## Khdrbs3 (KH domain-containing, RNA-binding, signal transduction-associated protein 3), Mus musculus

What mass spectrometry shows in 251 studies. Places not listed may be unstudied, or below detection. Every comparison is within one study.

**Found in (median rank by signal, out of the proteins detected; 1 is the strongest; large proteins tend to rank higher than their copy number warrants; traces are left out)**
MIN6 cells | rank 250 of 8300 (1 study)
cortical projection neurons | rank 260 of 1400 (1 study)
forebrain excitatory neurons | rank 530 of 4700 (1 study)
neuroblastoma tumor | rank 720 of 8200 (2 studies, 610 to 820)
inhibitory forebrain neurons | rank 560 of 3800 (1 study)
primary neurons | rank 970 of 9200 (1 study)
hippocampal CA pyramidal cell layer | rank 650 of 3800 (1 study)
round spermatids | rank 880 of 6100 (2 studies, 580 to 1200)
hepatoma cells | rank 1100 of 8600 (1 study)
neural retina | rank 940 of 6200 (2 studies, 740 to 1100)
retina | rank 910 of 4400 (13 studies, middle half 610 to 1300)
lung tumor | rank 970 of 4400 (1 study)
hippocampal neurons | rank 1400 of 7300 (2 studies, 1100 to 1600)
cortical neurons | rank 1200 of 5200 (8 studies, middle half 600 to 1400)
frontal cortex | rank 1200 of 5400 (2 studies, 760 to 1600)
mini-oocytes | rank 1300 of 6000 (1 study)
astrocytes | rank 1400 of 6800 (2 studies, 1300 to 1500)
pancreatic islets | rank 1600 of 7200 (4 studies, 1200 to 2200)
mesangial cells | rank 1100 of 3500 (1 study)
neocortex | rank 1400 of 5100 (1 study)
ovary | rank 1700 of 6900 (2 studies, 1400 to 1900)
motor cortex | rank 950 of 2100 (1 study)
cerebral microvessels | rank 1000 of 2300 (1 study)
cerebral cortex | rank 1600 of 5400 (12 studies, middle half 1200 to 1800)
glomerulus | rank 1900 of 7400 (2 studies, 930 to 2900)
embryonic cerebral cortex | rank 1800 of 6200 (2 studies, 380 to 3200)
Hepa 1-6 cells | rank 1800 of 6100 (2 studies, 600 to 3000)
spinal cord stem cell cultures | rank 1600 of 4900 (1 study)
aorta | rank 1600 of 4800 (1 study)
right ventricle | rank 1700 of 4900 (1 study)
cortical cultures | rank 1600 of 4200 (1 study)
testis | rank 1900 of 5900 (5 studies, 780 to 4000)
subcutaneous adipose tissue | rank 2300 of 8700 (1 study)
tail tendon | rank 1200 of 2300 (1 study)
striatum | rank 2100 of 7200 (4 studies, 1500 to 4900)
hippocampus | rank 1800 of 4800 (27 studies, middle half 1300 to 2000)
cortical GFP-negative cells | rank 1600 of 3900 (2 studies, 1500 to 1800)
cortex | rank 1500 of 3400 (2 studies, 1400 to 1600)
kidney glomerulus | rank 2400 of 8800 (1 study)
visceral adipose tissue | rank 2500 of 8700 (1 study)
cortical neurons (Mus musculus with West Nile virus) | rank 1900 of 4800 (1 study)
mixed forebrain culture | rank 1600 of 3300 (1 study)
cortical cultures (Mus musculus with Human alphaherpesvirus 1) | rank 1800 of 4100 (1 study)
prefrontal cortex | rank 2100 of 5600 (4 studies, 1300 to 2900)
colon (Mus musculus with Citrobacter rodentium) | rank 1900 of 4700 (1 study)
brain | rank 2100 of 5800 (28 studies, middle half 1500 to 2900)
glomeruli | rank 2800 of 9700 (1 study)
neural stem cells | rank 2300 of 6500 (2 studies, 1700 to 2900)
microglia | rank 2200 of 6100 (8 studies, middle half 860 to 2700)
cultured hippocampal neurons | rank 2000 of 4400 (1 study)
stomach | rank 2700 of 8000 (2 studies, 2300 to 3100)
hepatocytes | rank 2300 of 5300 (2 studies, 1400 to 3300)
hypothalamus | rank 2600 of 6300 (5 studies, 2200 to 3300)
left ventricle | rank 2300 of 5100 (2 studies, 1800 to 2900)
podocytes | rank 2000 of 3500 (1 study)
neural progenitor cells | rank 2300 of 4600 (2 studies, 1100 to 3500)
forebrain | rank 3000 of 7600 (1 study)
somites | rank 3100 of 7500 (1 study)
brown adipose tissue | rank 2700 of 5600 (6 studies, 970 to 3400)
spermatocytes | rank 3000 of 7000 (1 study)
spermatogonia | rank 3200 of 7300 (1 study)
kidney | rank 3200 of 7400 (7 studies, 730 to 5100)
heart | rank 2800 of 5500 (5 studies, 1500 to 4000)
liver sinusoidal endothelial cells | rank 3100 of 6500 (1 study)
dorsal root ganglion | rank 3600 of 8800 (2 studies, 3200 to 4100)
circle of Willis | rank 2500 of 4000 (1 study)
posterior presomitic mesoderm | rank 3400 of 7400 (1 study)
embryonic stem cells | rank 3200 of 6600 (10 studies, middle half 2300 to 3900)
embryonic fibroblasts | rank 3200 of 6400 (8 studies, middle half 2700 to 3800)
anterior presomitic mesoderm | rank 3400 of 7500 (1 study)
cortico-hippocampal neurons | rank 2500 of 3800 (1 study)
thoracic aorta | rank 3600 of 7900 (1 study)
adipose tissue | rank 3300 of 6500 (1 study)
intestinal crypts | rank 2600 of 4100 (1 study)
muscle stem cells | rank 3200 of 5800 (2 studies, 3200 to 3300)
full-grown oocytes | rank 2800 of 4200 (1 study)
colon epithelial cells | rank 3600 of 7300 (2 studies, 3200 to 4000)
head | rank 3200 of 5800 (1 study)
intestinal epithelial cells | rank 3700 of 7300 (1 study)
lung | rank 4100 of 8800 (4 studies, 3300 to 5400)
cardiac outflow tract | rank 3400 of 6200 (1 study)
gastruloids | rank 3100 of 5000 (1 study)
sciatic nerve | rank 3400 of 5800 (2 studies, 2200 to 4500)
intestine | rank 4000 of 7800 (2 studies, 2400 to 5600)
kidney tubules | rank 3600 of 6100 (2 studies, 3300 to 3900)
embryo head | rank 4000 of 7400 (1 study)
cerebellum | rank 3800 of 6800 (2 studies, 2800 to 4900)
colon epithelium (Mus musculus with Citrobacter rodentium) | rank 3700 of 6300 (1 study)
thalamus | rank 4400 of 8800 (1 study)
retinal progenitor cells | rank 3200 of 4700 (1 study)
spleen | rank 4300 of 8100 (7 studies, 2700 to 5300)
liver | rank 3800 of 6500 (21 studies, middle half 2800 to 4100)
colon | rank 4600 of 8800 (3 studies, 4300 to 5100)
primary myoblasts | rank 4000 of 6000 (1 study)
large intestine | rank 4600 of 7300 (1 study)
cortical astrocytes | rank 4400 of 6500 (1 study)
cultured microglia | rank 4700 of 7000 (1 study)

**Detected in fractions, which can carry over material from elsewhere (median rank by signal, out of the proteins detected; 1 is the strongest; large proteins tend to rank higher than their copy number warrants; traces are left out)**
brain, pericentric heterochromatin | rank 73 of 2800 (1 study)
pachytene/diplotene/diakinesis spermatocytes, chromatin | rank 84 of 2000 (1 study)
brain, nucleus | rank 130 of 3100 (1 study)
forebrain excitatory neurons, nucleus | rank 120 of 2100 (1 study)
retina, membranes | rank 340 of 4200 (1 study)
liver, pericentric heterochromatin | rank 310 of 2100 (1 study)
liver, nucleus | rank 380 of 2800 (1 study)
kidney, nuclear extract | rank 880 of 7200 (1 study)
dental epithelium, nucleus | rank 520 of 2000 (1 study)
cortical neuron soma, soma | rank 1100 of 5800 (1 study)
cerebral cortex, cytosol | rank 1300 of 8200 (1 study)
cerebral cortex, synaptosomes | rank 1400 of 8100 (1 study)
liver, nuclear extract | rank 1300 of 6500 (1 study)
hippocampus, cytosol | rank 1500 of 7800 (1 study)
pluripotent stem cells, chromatin | rank 1300 of 5600 (1 study)
embryonic stem cells, chromatin | rank 1600 of 7900 (1 study)
brain, synaptoneurosomes | rank 1300 of 4300 (1 study)
embryonic stem cells, nucleus | rank 1800 of 6700 (1 study)
hippocampus, synaptosomes | rank 2000 of 8100 (1 study)
brain microvessels, microvascular fragments | rank 2600 of 9100 (1 study)

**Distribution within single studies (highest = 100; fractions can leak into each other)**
mesangial cells 100, podocytes 33
brain pericentric heterochromatin 100, brain nucleus 70, liver pericentric heterochromatin 23, liver nucleus 19
microglia 100, cultured microglia 2
cerebral cortex 100, hippocampus 87, cerebellum 21
brain 100, kidney 43, liver 37
cortical neurons nucleus 100, cortical oligodendrocytes nucleus 36, cortical microglia nucleus 26
brain 100, spleen 38, large intestine 36, kidney 35, down to subcutaneous white adipose tissue 20
fractions of neural stem cells: nucleus 100, whole 8, cytosol 5
frontal cortex 100, hippocampus 98, septum 47, olfactory bulb 44, down to cerebellum 13

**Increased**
lung tissue of mice | bleomycin-induced fibrosis at day 28 vs healthy day 0 | 1.7-fold (n=4)
oocyte-like cells (mini-oocytes) induced in culture from mouse embryonic stem cells vs fully grown oocytes collected from ovaries of mice | 4F mini-oocytes (day 21) vs in vivo fully grown oocytes | 5.8-fold (n=3)
oocyte-like cells (mini-oocytes) induced in culture from mouse embryonic stem cells vs fully grown oocytes collected from ovaries of mice | 8F mini-oocytes (day 21) vs in vivo fully grown oocytes | 4-fold (n=3)
neocortex lysate of CD-1 mice | E15.5 vs E14 | 1.9-fold (n=3)
neocortex lysate of CD-1 mice | P0 vs E17 | 2.5-fold (n=3)
polysome fraction from neocortex of CD-1 mice | E17 vs E15.5 | 4-fold (n=3)
oocytes isolated from mouse ovaries | postnatal day 5 vs day 2 | 3-fold (n=6)
sorted male germ cells from mouse testis | early pachytene vs zygotene spermatocytes | 3.5-fold (n=3)
subcutaneous white adipose tissue of male C57BL/6J mice | cold (5 °C) vs thermoneutral (30 °C), 3 weeks | 1.7-fold (n=5)

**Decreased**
mouse embryonic stem cell-derived gastruloids | 96 h vs 0 h | 1.6-fold (n=3)
kidney of C57BL/6J mice | 4 weeks vs 1 week of age | 1.7-fold (n=10)
Lin-negative leukemia stem cells sorted from spleens of leukemic mice | Slc6a6 (TauT) knockout vs wild type | 4.3-fold (n=5)
pancreatic islets of female mice | beta-cell Vps41 knockout vs floxed control | 1.6-fold (n=3)
primary hepatocytes isolated from liver of adult male C57BL/6NTac mice and 2D-cultured vs liver of adult male C57BL/6NTac mice | 24 h 2D culture of primary hepatocytes vs whole liver | 8.4-fold (n=8)
sorted male germ cells from mouse testis | zygotene vs leptotene spermatocytes | 2.5-fold (n=3)
spleen of C57BL/6J mice | 4 weeks vs 1 week of age | 1.6-fold (n=10)

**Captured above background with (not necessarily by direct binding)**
RNA-bound peptides from brain cells of 12-week-old wild-type and R6/2 Huntington's disease model mice | UV cross-linked vs non-cross-linked, R6/2 model | 190-fold (n=5)
RNA pull-downs from mouse MIN6 insulinoma cells | 5'tRF-Glu(CTC) mimic pull-down vs scrambled RNA pull-down | 6.4-fold (n=4)

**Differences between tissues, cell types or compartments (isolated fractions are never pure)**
Mus musculus | brain capillary fraction vs whole brain lysate | 1.8-fold lower (n=4)
Mus musculus | cerebellum vs frontal cortex | 7.5-fold lower (n=8)
Mus musculus | GFP-positive interneurons vs GFP-negative cells, both from sham mice | 3.8-fold higher (n=6)
Mus musculus | GFP-positive interneurons vs GFP-negative cells, both sham | 3.5-fold higher (n=6)
Mus musculus nucleus | oligodendrocyte nuclei vs neuronal nuclei | 2.7-fold lower (n=4)
Mus musculus | dentate gyrus granule cells vs CA pyramidal cells | 8.6-fold lower (n=2)
Mus musculus | kidney vs brain | 2.4-fold lower (n=2)
Mus musculus nuclear extract | kidney vs liver, ZT4 | 1.7-fold higher (n=3)
Mus musculus | liver vs brain | 2.8-fold lower (n=2)
Mus musculus nuclear extract | lung vs liver, ZT7 | 4.1-fold lower (n=3)
Mus musculus | mesangial cells vs endothelial cells | quantified only in mesangial (n=5)
mouse neural stem cells | nucleus vs whole cell input | 12-fold higher (n=4)
mouse neural stem cells | nucleus vs cytosol | 19-fold higher (n=4)
Mus musculus | podocytes vs endothelial cells | quantified only in podocyte (n=5)
Mus musculus | outer nuclear layer vs photoreceptor segments, in control mice | 6-fold higher (n=6)